Dynein-2 co-purification with GFP-WDR34 p.G393S versus wild type in human RPE1 WDR34-knockout cells

WDR34 (DYNC2I2) is an intermediate chain of dynein-2, the motor for retrograde transport inside primary cilia. The patient-associated variant p.G393S lies in its C-terminal WD-repeat propeller, which contacts the dynein-2 heavy chain. GFP-tagged mutant or wild-type WDR34 was stably expressed in WDR34-knockout RPE1 cells, cross-linked with DSP and pulled down on GFP-Trap beads.

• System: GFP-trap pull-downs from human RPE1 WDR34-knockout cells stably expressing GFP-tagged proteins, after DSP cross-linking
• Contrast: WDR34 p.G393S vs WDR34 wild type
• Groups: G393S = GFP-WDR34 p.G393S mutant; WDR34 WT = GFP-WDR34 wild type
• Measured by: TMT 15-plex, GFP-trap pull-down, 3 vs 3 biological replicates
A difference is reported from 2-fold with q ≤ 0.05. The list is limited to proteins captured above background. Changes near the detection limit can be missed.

Of 3532 proteins compared, 9 were higher and 10 lower in “G393S” than in “WDR34 WT”.

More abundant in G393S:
• Ubiquitin-like protein 4A (UBL4A)	2.8x
• TSC22 domain family, member 1, isoform CRA_a (TSC22D1)	2.7x
• Sequestosome-1 (SQSTM1)	2.7x
• BAG family molecular chaperone regulator 2 (BAG2)	2.6x
• BCL2-associated athanogene 6 (BAG6)	2.4x
• Putative heat shock protein HSP 90-beta 4 (HSP90AB4P)	2.2x
• Putative heat shock protein HSP 90-beta 2 (HSP90AB2P)	2.2x
• E3 ubiquitin-protein ligase UBR4 (UBR4)	2.1x
• Prefoldin subunit 5 (PFDN5)	2x

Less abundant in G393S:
• Dynein light chain Tctex-type protein 2B (DYNLT2B)	3.8x
• Cytoplasmic dynein 2 heavy chain 1 (DYNC2H1)	3.6x
• Cytoplasmic dynein 2 intermediate chain 1 (DYNC2I1)	3.5x
• Dynein light chain roadblock-type 1 (DYNLRB1)	3.4x
• Glutamine amidotransferase-like class 1 domain-containing protein 3B, mitochondrial (GATD3B)	3.1x
• Cytoplasmic dynein 2 light intermediate chain 1 (DYNC2LI1)	3.1x
• Dynein light chain Tctex-type 1 (DYNLT1)	3x
• Mesoderm-specific transcript homolog protein (MEST)	2.7x
• Cytochrome c oxidase subunit NDUFA4 (NDUFA4)	2.3x
• TRAF3-interacting protein 1 (TRAF3IP1)	2.3x

The dynein-2 heavy chain, light intermediate chain, WDR60, DYNLRB1 and the Tctex-type light chains are recovered less with the mutant. Chaperone and quality-control proteins are recovered more, including HSP90 family members, the HSP70–HSP90 organizing protein (stress-induced phosphoprotein), BAG2, BAG6–UBL4A, SQSTM1, prefoldin subunit 5 and UBR4. This pattern suggests impaired folding of the WD-repeat domain.